Schizosaccharomyces pombe nhp2, H/ACA ribonucleoprotein complex subunit nhp2

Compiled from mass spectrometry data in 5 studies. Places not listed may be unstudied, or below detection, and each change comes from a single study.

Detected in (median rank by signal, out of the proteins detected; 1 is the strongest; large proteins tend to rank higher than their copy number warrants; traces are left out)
- cultured cells: no. 840 of 2300 (3 studies, 760 to 980)

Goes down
- phosphate-free medium for 24 h vs before starvation, in Schizosaccharomyces pombe whole-cell lysates: 4×

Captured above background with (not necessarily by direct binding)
- Hap2-GFP pull-down vs untagged control, in anti-GFP pull-downs from fission yeast cells: quantified only in Hap2-GFP bait (n=3)